## Caenorhabditis elegans agl-1 Glycogen debranching enzyme

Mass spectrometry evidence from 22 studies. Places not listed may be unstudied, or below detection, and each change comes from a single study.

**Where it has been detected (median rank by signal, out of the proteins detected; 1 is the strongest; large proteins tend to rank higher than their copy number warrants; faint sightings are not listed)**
• young adult  #720 of 5200 (2 studies, 530 to 900)
• dauer larva  #580 of 3100 (1 study)
• whole animal  #1200 of 4700 (4 studies, 1000 to 2100)
• embryo  #850 of 1900 (1 study)
• larva  #1200 of 3300 (1 study)
• whole body  #1700 of 4900 (6 studies, 810 to 2500)
• whole organism  #1500 of 3800 (5 studies, 1200 to 1800)

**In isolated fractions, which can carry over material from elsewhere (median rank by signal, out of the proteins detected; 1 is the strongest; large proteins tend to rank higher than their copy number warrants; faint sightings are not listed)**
• whole animal, insoluble fraction  #430 of 3900 (1 study)
• whole-animal lysate, soluble fraction  #680 of 4000 (1 study)
• whole-animal lysate, insoluble fraction  #780 of 2700 (1 study)

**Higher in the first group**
• adult day 10 vs adult day 1 [single whole adult Caenorhabditis elegans worms]: 1.7× (n=10)
• adult day 5 vs adult day 1 [single whole adult Caenorhabditis elegans worms]: 3× (n=11)
• added Sip1 vs no added chaperone [insoluble fraction of lysate from non-synchronized hsp-17 deletion Caenorhabditis elegans heated at 37 °C]: 4.8× (n=4)

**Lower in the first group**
• adult day 10 vs adult day 5 [single whole adult Caenorhabditis elegans worms]: 1.8× (n=10)
• L3 larvae (exiting dauer) vs dauer larvae [whole daf-2(e1370) mutant Caenorhabditis elegans larvae]: 4.9× (n=3)
• added Sip1 vs no added chaperone [soluble fraction of lysate from non-synchronized hsp-17 deletion Caenorhabditis elegans heated at 37 °C]: 2.2× (n=4)
• added Hsp16.2 vs no added chaperone [insoluble fraction of lysate from non-synchronized hsp-17 deletion Caenorhabditis elegans heated at 37 °C]: 4.1× (n=4)
• 200 µg/mL silica nanoparticles vs water mock control [whole 4-day-old adult Caenorhabditis elegans EG1285 unc-47p::GFP GABAergic reporter worms]: 1.8× (n=6)